## RASIP1 Ras interacting protein 1, Sus scrofa

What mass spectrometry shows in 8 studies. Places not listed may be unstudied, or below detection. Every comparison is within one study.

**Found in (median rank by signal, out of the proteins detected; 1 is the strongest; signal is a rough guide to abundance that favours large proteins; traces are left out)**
• lung	rank 960 of 2800 (2 studies, 430 to 1500)
• left ventricle	rank 1500 of 5000 (1 study)
• lung upper lobe	rank 1200 of 2900 (1 study)
• lung lower lobe	rank 1200 of 3200 (1 study)
• right ventricle	rank 1600 of 5000 (1 study)
• right atrium	rank 1700 of 5200 (1 study)
• left atrium	rank 1900 of 5200 (1 study)
• lung	rank 2100 of 6100 (1 study)
• liver	rank 3300 of 5600 (1 study)
• endometrium	rank 3100 of 5100 (1 study)
• pancreas	rank 4700 of 6900 (1 study)